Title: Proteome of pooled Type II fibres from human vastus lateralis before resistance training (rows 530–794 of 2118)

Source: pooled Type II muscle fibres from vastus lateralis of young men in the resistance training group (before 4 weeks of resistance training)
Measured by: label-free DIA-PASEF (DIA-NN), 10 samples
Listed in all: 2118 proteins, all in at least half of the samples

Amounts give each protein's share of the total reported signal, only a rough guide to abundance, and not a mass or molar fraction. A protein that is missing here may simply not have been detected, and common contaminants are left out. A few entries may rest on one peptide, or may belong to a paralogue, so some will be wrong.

Rank	Gene name	Protein id	Protein name	Share (%)
530	MAOB	P27338	Amine oxidase [flavin-containing] B	0.018
531	COQ10A	Q96MF6	Coenzyme Q-binding protein COQ10 homolog A, mitochondrial	0.018
532	ANXA3	P12429	Annexin A3	0.018
533	ANXA1	P04083	Annexin A1	0.018
534	MYL12B	O14950	Myosin regulatory light chain 12B	0.018
535	FUNDC2	Q9BWH2	FUN14 domain-containing protein 2	0.018
536	NDUFS3	O75489	NADH dehydrogenase [ubiquinone] iron-sulfur protein 3, mitochondrial	0.018
537	PCBD1	P61457	Pterin-4-alpha-carbinolamine dehydratase	0.018
538	LAMB2	P55268	Laminin subunit beta-2	0.018
539	CBR1	P16152	Carbonyl reductase [NADPH] 1	0.017
540	LTA4H	P09960	Leukotriene A-4 hydrolase	0.017
541	CIRBP	Q14011	Cold-inducible RNA-binding protein	0.017
542	RNH1	P13489	Ribonuclease inhibitor	0.017
543	PSMC3	P17980	26S proteasome regulatory subunit 6A	0.017
544	PPP1CB	P62140	Serine/threonine-protein phosphatase PP1-beta catalytic subunit	0.017
545	PURA	Q00577	Transcriptional activator protein Pur-alpha	0.017
546	PPA1	Q15181	Inorganic pyrophosphatase	0.017
547	HRC	P23327	Sarcoplasmic reticulum histidine-rich calcium-binding protein	0.017
548	NME1	P15531	Nucleoside diphosphate kinase A	0.017
549	MYL4	P12829	Myosin light chain 4	0.017
550	HARS1	P12081	Histidine--tRNA ligase, cytoplasmic	0.017
551	CACNB1	Q02641	Voltage-dependent L-type calcium channel subunit beta-1	0.017
552	CTSB	P07858	Cathepsin B	0.017
553	KPNB1	Q14974	Importin subunit beta-1	0.017
554	NPM1	P06748	Nucleophosmin	0.017
555	DDB1	Q16531	DNA damage-binding protein 1	0.017
556	PFKL	P17858	ATP-dependent 6-phosphofructokinase, liver type	0.017
557	SMTNL2	Q2TAL5	Smoothelin-like protein 2	0.016
558	VCL	P18206	Vinculin	0.016
559	ITGB1	P05556	Integrin beta-1	0.016
560	RPL9	P32969	Large ribosomal subunit protein uL6	0.016
561	RPL11	P62913	Large ribosomal subunit protein uL5	0.016
562	KPNA4	O00629	Importin subunit alpha-3	0.016
563	PUDP	Q08623	Pseudouridine-5'-phosphatase	0.016
564	TOM1	O60784	Target of Myb1 membrane trafficking protein	0.016
565	SPTB	P11277	Spectrin beta chain, erythrocytic	0.016
566	UQCR11	O14957	Cytochrome b-c1 complex subunit 10	0.016
567	GLRX	P35754	Glutaredoxin-1	0.016
568	CSNK2B	P67870	Casein kinase II subunit beta	0.016
569	AHSG	P02765	Alpha-2-HS-glycoprotein	0.016
570	KNG1	P01042	Kininogen-1	0.016
571	UBE2R2	Q712K3	Ubiquitin-conjugating enzyme E2 R2	0.016
572	H2AC20	Q16777	Histone H2A type 2-C	0.016
573	IGKV3D-11	A0A0A0MRZ8	Immunoglobulin kappa variable 3D-11	0.016
574	FGB	P02675	Fibrinogen beta chain	0.016
575	HINT2	Q9BX68	Adenosine 5'-monophosphoramidase HINT2	0.016
576	HAGH	Q16775	Hydroxyacylglutathione hydrolase, mitochondrial	0.016
577	NAXE	Q8NCW5	NAD(P)H-hydrate epimerase	0.016
578	TAF15	Q92804	TATA-binding protein-associated factor 2N	0.016
579	CAST	P20810	Calpastatin	0.016
580	CD36	P16671	Platelet glycoprotein 4	0.016
581	PFDN1	O60925	Prefoldin subunit 1	0.016
582	PPP3CA	Q08209	Protein phosphatase 3 catalytic subunit alpha	0.016
583	DNAJA2	O60884	DnaJ homolog subfamily A member 2	0.016
584	TFAM	Q00059	Transcription factor A, mitochondrial	0.016
585	ARF1	P84077	ADP-ribosylation factor 1	0.016
586	ASAH1	Q13510	Acid ceramidase	0.016
587	OGN	P20774	Mimecan	0.016
588	ACY1	Q03154	Aminoacylase-1	0.016
589	NIPSNAP3B	Q9BS92	Protein NipSnap homolog 3B	0.015
590	MAPT	P10636	Microtubule-associated protein tau	0.015
591	LAP3	P28838	Cytosol aminopeptidase	0.015
592	TUBA8	Q9NY65	Tubulin alpha-8 chain	0.015
593	IMPA1	P29218	Inositol monophosphatase 1	0.015
594	NDUFC2	O95298	NADH dehydrogenase [ubiquinone] 1 subunit C2	0.015
595	ECI2	O75521	Enoyl-CoA delta isomerase 2	0.015
596	AKR1C2	P52895	Aldo-keto reductase family 1 member C2	0.015
597	CAND2	O75155	Cullin-associated NEDD8-dissociated protein 2	0.015
598	MT-ATP6	P00846	ATP synthase F(0) complex subunit a	0.015
599	H1-0	P07305	Histone H1.0	0.015
600	PHKA1	P46020	Phosphorylase b kinase regulatory subunit alpha, skeletal muscle isoform	0.015
601	SLC4A1	P02730	Band 3 anion transport protein	0.015
602	PSMD9	O00233	26S proteasome non-ATPase regulatory subunit 9	0.015
603	PRKAA2	P54646	5'-AMP-activated protein kinase catalytic subunit alpha-2	0.015
604	NDUFB5	O43674	NADH dehydrogenase [ubiquinone] 1 beta subcomplex subunit 5, mitochondrial	0.015
605	LAMA2	P24043	Laminin subunit alpha-2	0.015
606	FKBP1A	P62942	Peptidyl-prolyl cis-trans isomerase FKBP1A	0.015
607	NARS1	O43776	Asparagine--tRNA ligase, cytoplasmic	0.015
608	UBE2M	P61081	NEDD8-conjugating enzyme Ubc12	0.015
609	NDUFS8	O00217	NADH dehydrogenase [ubiquinone] iron-sulfur protein 8, mitochondrial	0.015
610	ENDOD1	O94919	Endonuclease domain-containing 1 protein	0.015
611	MYH9	P35579	Myosin-9	0.015
612	ACOT9	Q9Y305	Acyl-coenzyme A thioesterase 9, mitochondrial	0.015
613	RAB5B	P61020	Ras-related protein Rab-5B	0.015
614	PSMD8	P48556	26S proteasome non-ATPase regulatory subunit 8	0.015
615	ARF6	P62330	ADP-ribosylation factor 6	0.015
616	PCYT2	Q99447	Ethanolamine-phosphate cytidylyltransferase	0.014
617	RPN1	P04843	Dolichyl-diphosphooligosaccharide--protein glycosyltransferase subunit 1	0.014
618	ACP1	P24666	Low molecular weight phosphotyrosine protein phosphatase	0.014
619	MYL6	P60660	Myosin light polypeptide 6	0.014
620	PFDN2	Q9UHV9	Prefoldin subunit 2	0.014
621	HSP90B1	P14625	Endoplasmin	0.014
622	PDIA3	P30101	Protein disulfide-isomerase A3	0.014
623	PSMD13	Q9UNM6	26S proteasome non-ATPase regulatory subunit 13	0.014
624	ADH5	P11766	Alcohol dehydrogenase class-3	0.014
625	MCCC2	Q9HCC0	Methylcrotonoyl-CoA carboxylase beta chain, mitochondrial	0.014
626	ABLIM2	Q6H8Q1	Actin-binding LIM protein 2	0.014
627	PDIA6	Q15084	Protein disulfide-isomerase A6	0.014
628	MTX2	O75431	Metaxin-2	0.014
629	CPT2	P23786	Carnitine O-palmitoyltransferase 2, mitochondrial	0.014
630	OCIAD1	Q9NX40	OCIA domain-containing protein 1	0.014
631	S100A11	P31949	Protein S100-A11	0.014
632	GSTM1	P09488	Glutathione S-transferase Mu 1	0.014
633	DDX1	Q92499	ATP-dependent RNA helicase DDX1	0.014
634	GC	P02774	Vitamin D-binding protein	0.014
635	MAT2B	Q9NZL9	Methionine adenosyltransferase 2 subunit beta	0.014
636	LSM2	Q9Y333	U6 snRNA-associated Sm-like protein LSm2	0.014
637	ATAD1	Q8NBU5	Outer mitochondrial transmembrane helix translocase	0.014
638	SGCG	Q13326	Gamma-sarcoglycan	0.014
639	GPD2	P43304	Glycerol-3-phosphate dehydrogenase, mitochondrial	0.014
640	H1-2	P16403	Histone H1.2	0.013
641	RPS19	P39019	Small ribosomal subunit protein eS19	0.013
642	AHNAK	Q09666	Neuroblast differentiation-associated protein AHNAK	0.013
643	LYRM7	Q5U5X0	Complex III assembly factor LYRM7	0.013
644	APOA2	P02652	Apolipoprotein A-II	0.013
645	RPS21	P63220	Small ribosomal subunit protein eS21	0.013
646	CCT5	P48643	T-complex protein 1 subunit epsilon	0.013
647	VPS26A	O75436	Vacuolar protein sorting-associated protein 26A	0.013
648	MLIP	Q5VWP3	Muscular LMNA-interacting protein	0.013
649	NT5C1A	Q9BXI3	Cytosolic 5'-nucleotidase 1A	0.013
650	NACA	E9PAV3	Nascent polypeptide-associated complex subunit alpha, muscle-specific form	0.013
651	HDGF	P51858	Hepatoma-derived growth factor	0.013
652	GNB2	P62879	Guanine nucleotide-binding protein G(I)/G(S)/G(T) subunit beta-2	0.013
653	CORO6	Q6QEF8	Coronin-6	0.013
654	APOA4	P06727	Apolipoprotein A-IV	0.013
655	TPP1	O14773	Tripeptidyl-peptidase 1	0.013
656	HARS2	P49590	Histidine--tRNA ligase, mitochondrial	0.013
657	NAMPT	P43490	Nicotinamide phosphoribosyltransferase	0.013
658	SGCB	Q16585	Beta-sarcoglycan	0.013
659	DIABLO	Q9NR28	Diablo IAP-binding mitochondrial protein	0.013
660	GRB2	P62993	Growth factor receptor-bound protein 2	0.013
661	SMTNL1	A8MU46	Smoothelin-like protein 1	0.013
662	XIRP1	Q702N8	Xin actin-binding repeat-containing protein 1	0.013
663	PPP1R3A	Q16821	Protein phosphatase 1 regulatory subunit 3A	0.013
664	RPL7	P18124	Large ribosomal subunit protein uL30	0.013
665	TXLNB	Q8N3L3	Beta-taxilin	0.013
666	FLNB	O75369	Filamin-B	0.013
667	ACTC1	P68032	Actin, alpha cardiac muscle 1	0.013
668	NID1	P14543	Nidogen-1	0.013
669	MAP4	P27816	Microtubule-associated protein 4	0.013
670	COPS2	P61201	COP9 signalosome complex subunit 2	0.013
671	TNNI1	P19237	Troponin I, slow skeletal muscle	0.013
672	PPP3CB	P16298	Serine/threonine-protein phosphatase 2B catalytic subunit beta isoform	0.013
673	ERP29	P30040	Endoplasmic reticulum resident protein 29	0.013
674	MAPRE2	Q15555	Microtubule-associated protein RP/EB family member 2	0.013
675	DDX17	Q92841	Probable ATP-dependent RNA helicase DDX17	0.013
676	LACTB	P83111	Serine beta-lactamase-like protein LACTB, mitochondrial	0.013
677	SYNJ2BP	P57105	Synaptojanin-2-binding protein	0.013
678	RBBP7	Q16576	Histone-binding protein RBBP7	0.012
679	IVD	P26440	Isovaleryl-CoA dehydrogenase, mitochondrial	0.012
680	LTF	P02788	Lactotransferrin	0.012
681	EPDR1	Q9UM22	Mammalian ependymin-related protein 1	0.012
682	RAC1	P63000	Ras-related C3 botulinum toxin substrate 1	0.012
683	STRAP	Q9Y3F4	Serine-threonine kinase receptor-associated protein	0.012
684	FAHD1	Q6P587	Oxaloacetate tautomerase FAHD1, mitochondrial	0.012
685	RBKS	Q9H477	Ribokinase	0.012
686	SOD3	P08294	Extracellular superoxide dismutase [Cu-Zn]	0.012
687	GBE1	Q04446	1,4-alpha-glucan-branching enzyme	0.012
688	CACNA1S	Q13698	Voltage-dependent L-type calcium channel subunit alpha-1S	0.012
689	TIMM13	Q9Y5L4	Mitochondrial import inner membrane translocase subunit Tim13	0.012
690	LAMB1	P07942	Laminin subunit beta-1	0.012
691	S100A10	P60903	Protein S100-A10	0.012
692	PSMD2	Q13200	26S proteasome non-ATPase regulatory subunit 2	0.012
693	RPSA	P08865	Small ribosomal subunit protein uS2	0.012
694	IPO5	O00410	Importin-5	0.012
695	RPL38	P63173	Large ribosomal subunit protein eL38	0.012
696	RBP4	P02753	Retinol-binding protein 4	0.012
697	DCTN2	Q13561	Dynactin subunit 2	0.012
698	DDX39B	Q13838	Spliceosome RNA helicase DDX39B	0.012
699	NAPA	P54920	Alpha-soluble NSF attachment protein	0.012
700	SNTA1	Q13424	Alpha-1-syntrophin	0.012
701	MAPK12	P53778	Mitogen-activated protein kinase 12	0.012
702	CDC42	P60953	Cell division control protein 42 homolog	0.012
703	PTRHD1	Q6GMV3	Putative peptidyl-tRNA hydrolase PTRHD1	0.012
704	PTPA	Q15257	Serine/threonine-protein phosphatase 2A activator	0.012
705	BLMH	Q13867	Bleomycin hydrolase	0.012
706	PIN1	Q13526	Peptidyl-prolyl cis-trans isomerase NIMA-interacting 1	0.012
707	TOMM70	O94826	Mitochondrial import receptor subunit TOM70	0.012
708	CHCHD10	Q8WYQ3	Coiled-coil-helix-coiled-coil-helix domain-containing protein 10, mitochondrial	0.012
709	CYB5B	O43169	Cytochrome b5 type B	0.012
710	ACOT13	Q9NPJ3	Acyl-coenzyme A thioesterase 13	0.012
711	EIF4E	P06730	Eukaryotic translation initiation factor 4E	0.012
712	CAMK2D	Q13557	Calcium/calmodulin-dependent protein kinase type II subunit delta	0.012
713	SSR1	P43307	Translocon-associated protein subunit alpha	0.012
714	SVIL	O95425	Supervillin	0.012
715	SERPINB6	P35237	Serpin B6	0.012
716	SKP1	P63208	S-phase kinase-associated protein 1	0.012
717	PLGRKT	Q9HBL7	Plasminogen receptor (KT)	0.012
718	CCT3	P49368	T-complex protein 1 subunit gamma	0.011
719	SCP2	P22307	Sterol carrier protein 2	0.011
720	PSMD11	O00231	26S proteasome non-ATPase regulatory subunit 11	0.011
721	PRKACA	P17612	cAMP-dependent protein kinase catalytic subunit alpha	0.011
722	COQ6	Q9Y2Z9	Ubiquinone biosynthesis monooxygenase COQ6, mitochondrial	0.011
723	SET	Q01105	Protein SET	0.011
724	PRXL2A	Q9BRX8	Peroxiredoxin-like 2A	0.011
725	CLU	P10909	Clusterin	0.011
726	CYRIB	Q9NUQ9	CYFIP-related Rac1 interactor B	0.011
727	ELOC	Q15369	Elongin-C	0.011
728	QARS1	P47897	Glutamine--tRNA ligase	0.011
729	FXN	Q16595	Frataxin, mitochondrial	0.011
730	H4C1	P62805	Histone H4	0.011
731	HMGB1	P09429	High mobility group protein B1	0.011
732	CAPNS1	P04632	Calpain small subunit 1	0.011
733	COQ7	Q99807	NADPH-dependent 3-demethoxyubiquinone 3-hydroxylase, mitochondrial	0.011
734	PAK2	Q13177	Serine/threonine-protein kinase PAK 2	0.011
735	FARSB	Q9NSD9	Phenylalanine--tRNA ligase beta subunit	0.011
736	FDPS	P14324	Farnesyl pyrophosphate synthase	0.011
737	IDH3B	O43837	Isocitrate dehydrogenase [NAD] subunit beta, mitochondrial	0.011
738	IGKV3-7	A0A075B6H7	Probable non-functional immunoglobulin kappa variable 3-7	0.011
739	TBCA	O75347	Tubulin-specific chaperone A	0.011
740	DNAJB4	Q9UDY4	DnaJ homolog subfamily B member 4	0.011
741	PCBP2	Q15366	Poly(rC)-binding protein 2	0.011
742	NPEPL1	Q8NDH3	Probable aminopeptidase NPEPL1	0.011
743	PPIB	P23284	Peptidyl-prolyl cis-trans isomerase B	0.011
744	FKBP2	P26885	Peptidyl-prolyl cis-trans isomerase FKBP2	0.011
745	ATP5MJ	P56378	ATP synthase F(0) complex subunit j, mitochondrial	0.011
746	PAFAH1B1	P43034	Platelet-activating factor acetylhydrolase IB subunit beta	0.011
747	RTN4	Q9NQC3	Reticulon-4	0.011
748	SSPN	Q14714	Sarcospan	0.011
749	GPX4	P36969	Phospholipid hydroperoxide glutathione peroxidase GPX4	0.01
750	PPP5C	P53041	Serine/threonine-protein phosphatase 5	0.01
751	DNPH1	O43598	5-hydroxymethyl-dUMP N-hydrolase	0.01
752	STAC3	Q96MF2	SH3 and cysteine-rich domain-containing protein 3	0.01
753	EDF1	O60869	Endothelial differentiation-related factor 1	0.01
754	MYH6	P13533	Myosin-6	0.01
755	PSMC6	P62333	26S proteasome regulatory subunit 10B	0.01
756	BCAP31	P51572	B-cell receptor-associated protein 31	0.01
757	PLIN4	Q96Q06	Perilipin-4	0.01
758	PLS3	P13797	Plastin-3	0.01
759	PERM1	Q5SV97	PGC-1 and ERR-induced regulator in muscle protein 1	0.01
760	FN3K	Q9H479	Fructosamine-3-kinase	0.01
761	ENSA	O43768	Alpha-endosulfine	0.01
762	CBR4	Q8N4T8	3-oxoacyl-[acyl-carrier-protein] reductase	0.01
763	NAP1L1	P55209	Nucleosome assembly protein 1-like 1	0.01
764	CAB39	Q9Y376	Calcium-binding protein 39	0.01
765	JUP	P14923	Junction plakoglobin	0.01
766	KPNA3	O00505	Importin subunit alpha-4	0.01
767	TXNDC12	O95881	Thioredoxin domain-containing protein 12	0.01
768	ERLIN2	O94905	Erlin-2	0.01
769	COL4A2	P08572	Collagen alpha-2(IV) chain	0.01
770	TMLHE	Q9NVH6	Trimethyllysine dioxygenase, mitochondrial	0.01
771	MTAP	Q13126	S-methyl-5'-thioadenosine phosphorylase	0.01
772	CUTC	Q9NTM9	Copper homeostasis protein cutC homolog	0.01
773	SERPINC1	P01008	Antithrombin-III	0.01
774	ACTR1A	P61163	Alpha-centractin	0.01
775	ACTR2	P61160	Actin-related protein 2	0.01
776	NEDD8	Q15843	Ubiquitin-like protein NEDD8	0.01
777	CAP1	Q01518	Adenylyl cyclase-associated protein 1	0.01
778	BNIP1	Q12981	Vesicle transport protein SEC20	0.01
779	MSRB2	Q9Y3D2	Methionine-R-sulfoxide reductase B2, mitochondrial	0.01
780	PSMB5	P28074	Proteasome subunit beta type-5	0.0099
781	IMPA2	O14732	Inositol monophosphatase 2	0.0099
782	RAB14	P61106	Ras-related protein Rab-14	0.0099
783	PLIN3	O60664	Perilipin-3	0.0099
784	PACSIN3	Q9UKS6	Protein kinase C and casein kinase substrate in neurons protein 3	0.0099
785	EIF3J	O75822	Eukaryotic translation initiation factor 3 subunit J	0.0099
786	GLUD1	P00367	Glutamate dehydrogenase 1, mitochondrial	0.0099
787	HNRNPM	P52272	Heterogeneous nuclear ribonucleoprotein M	0.0099
788	PCCB	P05166	Propionyl-CoA carboxylase beta chain, mitochondrial	0.0098
789	ANXA4	P09525	Annexin A4	0.0098
790	TCP1	P17987	T-complex protein 1 subunit alpha	0.0098
791	DNM1L	O00429	Dynamin-1-like protein	0.0098
792	RTCB	Q9Y3I0	RNA-splicing ligase RtcB homolog	0.0098
793	ECHDC3	Q96DC8	Enoyl-CoA hydratase domain-containing protein 3, mitochondrial	0.0097
794	APOOL	Q6UXV4	MICOS complex subunit MIC27	0.0097